# Arabidopsis thaliana 5-methyltetrahydropteroyltriglutamate--homocysteine methyltransferase 1 (MS1)

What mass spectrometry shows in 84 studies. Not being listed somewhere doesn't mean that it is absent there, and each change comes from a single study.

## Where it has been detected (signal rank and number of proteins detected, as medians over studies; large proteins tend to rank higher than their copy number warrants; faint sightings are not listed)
  root — no. 4 of 4800 (7 studies, 3 to 100)
  leaf epidermis (Arabidopsis thaliana with Fusarium graminearum) — no. 10 of 3600 (1 study)
  leaf epidermis — no. 11 of 3700 (1 study)
  whole plant — no. 16 of 4600 (5 studies, 3 to 480)
  rosette — no. 14 of 2500 (5 studies, 4 to 37)
  shoot — no. 22 of 4400 (5 studies, 10 to 51)
  seedling — no. 21 of 3800 (20 studies, middle half 9 to 45)
  embryo — no. 16 of 1900 (1 study)
  seedling (Arabidopsis thaliana with Actinacidiphila cocklensis) — no. 23 of 2400 (1 study)
  cell suspension culture — no. 35 of 4800 (1 study)
  seedling (Arabidopsis thaliana with Actinacidiphila bryophytorum) — no. 25 of 2400 (1 study)
  cultured cells — no. 48 of 3500 (3 studies, 18 to 99)
  leaf — no. 46 of 2300 (16 studies, middle half 26 to 82)
  mature pollen — no. 99 of 3700 (1 study)
  seed — no. 82 of 1400 (3 studies, 82 to 200)
  dry seed — no. 150 of 2800 (1 study)
  leaf trichomes — no. 150 of 940 (1 study)

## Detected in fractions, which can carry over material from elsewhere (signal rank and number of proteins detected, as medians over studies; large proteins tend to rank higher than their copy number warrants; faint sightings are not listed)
  hypocotyl, cytosol — no. 1 of 2900 (1 study)
  cotyledon, soluble fraction — no. 3 of 1800 (1 study)
  leaf, Golgi apparatus — no. 2 of 730 (1 study)
  leaf, apoplastic fluid — no. 9 of 1300 (1 study)
  leaf, ammonium sulfate fraction — no. 13 of 1300 (1 study)
  cell suspension culture, soluble fraction — no. 38 of 6000 (1 study)
  pollen, mitochondria — no. 15 of 880 (1 study)
  leaf apoplast, apoplastic fluid (Arabidopsis thaliana with Albugo laibachii) — no. 25 of 2000 (1 study)
  inflorescence, nuclei-enriched extract — no. 42 of 3200 (1 study)
  leaf apoplast, apoplastic fluid (Arabidopsis thaliana with Albugo candida) — no. 53 of 2000 (1 study)
  leaf, membranes — no. 63 of 2000 (2 studies, 13 to 110)
  cultured cells, clathrin-coated vesicles — no. 86 of 3400 (1 study)
  hypocotyl, membranes — no. 49 of 910 (1 study)
  root, plasma membrane — no. 150 of 4800 (1 study)
  leaf apoplast, apoplastic fluid — no. 82 of 1400 (2 studies, 27 to 140)
  leaf, cell wall — no. 110 of 2300 (1 study)
  rosette, apoplast — no. 68 of 820 (1 study)
  leaf nuclei, nuclear extract — no. 130 of 1600 (1 study)
  chloroplasts — no. 230 of 3700 (1 study)
  seed, monosomes — no. 300 of 6300 (1 study)
  seed, polysomes — no. 360 of 5300 (1 study)

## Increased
  G. diazotrophicus PAL5 volatiles (21 days) vs no volatiles, in roots of Arabidopsis thaliana seedlings: 3.6x (n=3)
  48 h vs 26 h after imbibition, in seeds of Arabidopsis thaliana Col-0: 2.2x (n=3)
  imbibed (48 h) vs after-ripened seeds, monosomal fraction, in seeds of Arabidopsis thaliana accession Col-0: 3.1x (n=3)
  imbibed (48 h) vs freshly harvested seeds, polysomal fraction, in seeds of Arabidopsis thaliana accession Col-0: 6.1x (n=3)

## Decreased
  combined high light and chilling stress (72 h) vs control conditions, in Col-0, in rosette leaves of Arabidopsis thaliana Col-0 plants: 1.6x (n=3)
  Cvi-0 vs Col-0, imbibed seeds, monosomal fraction, in seeds of Arabidopsis thaliana accession Cvi-0 vs seeds of Arabidopsis thaliana accession Col-0: 2.3x (n=3)
  Cvi-0 vs Col-0, imbibed seeds, polysomal fraction, in seeds of Arabidopsis thaliana accession Cvi-0 vs seeds of Arabidopsis thaliana accession Col-0: 3x (n=3)
  72 h white light vs 0 h (etiolated), in whole seedlings of Arabidopsis thaliana Col-0 grown 3 days in the dark: 1.6x (n=3)
  96 h white light vs 0 h (etiolated), in whole seedlings of Arabidopsis thaliana Col-0 grown 3 days in the dark: 1.6x (n=3)

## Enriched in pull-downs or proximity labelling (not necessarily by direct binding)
  NRPD1-3xFLAG pull-down vs nrpd1-3 mutant without tag, in anti-FLAG pull-downs from flowers of Arabidopsis thaliana: 3.1x (n=3)
  SCE1-mVenus pull-down vs VAM3-mVenus and SHR-mVenus negative-control pull-downs, in anti-GFP pull-downs from Arabidopsis thaliana root cultures expressing SCE1-mVenus: 8x (n=3)
  RPL18 pull-down vs Col-0 control, in immunoprecipitates from mitochondria-enriched fractions of Arabidopsis thaliana seedlings: quantified only in RPL18 IP (n=2)

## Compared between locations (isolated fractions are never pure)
  purified trichomes vs trichome-depleted leaf, in Arabidopsis thaliana: 4.8x lower (n=4)

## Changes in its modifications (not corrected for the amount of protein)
  K279 ubiquitination (K-ε-GG) (O50008): dexamethasone (10 µM, 6 h, VND7 induction) vs mock, in VND7-VP16-GR line, in 10-day-old Arabidopsis thaliana seedlings: 2x lower (n=4)
  K286 ubiquitination (K-ε-GG) (O50008): dexamethasone (10 µM, 6 h, VND7 induction) vs mock, in VND7-VP16-GR line, in 10-day-old Arabidopsis thaliana seedlings: 1.5x lower (n=4)
  K36 ubiquitination (K-ε-GG) (O50008): dexamethasone (10 µM, 6 h, VND7 induction) vs mock, in VND7-VP16-GR line, in 10-day-old Arabidopsis thaliana seedlings: 2x lower (n=4)
  K406 ubiquitination (K-ε-GG) (O50008): dexamethasone (10 µM, 6 h, VND7 induction) vs mock, in VND7-VP16-GR line, in 10-day-old Arabidopsis thaliana seedlings: 2.4x lower (n=4)
  K47 ubiquitination (K-ε-GG) (O50008): dexamethasone (10 µM, 6 h, VND7 induction) vs mock, in VND7-VP16-GR line, in 10-day-old Arabidopsis thaliana seedlings: 1.7x lower (n=4)
  K588 ubiquitination (K-ε-GG) (O50008): dexamethasone (10 µM, 6 h, VND7 induction) vs mock, in VND7-VP16-GR line, in 10-day-old Arabidopsis thaliana seedlings: 2.5x lower (n=4)
  K678 ubiquitination (K-ε-GG) (O50008): dexamethasone (10 µM, 6 h, VND7 induction) vs mock, in VND7-VP16-GR line, in 10-day-old Arabidopsis thaliana seedlings: 1.6x lower (n=4)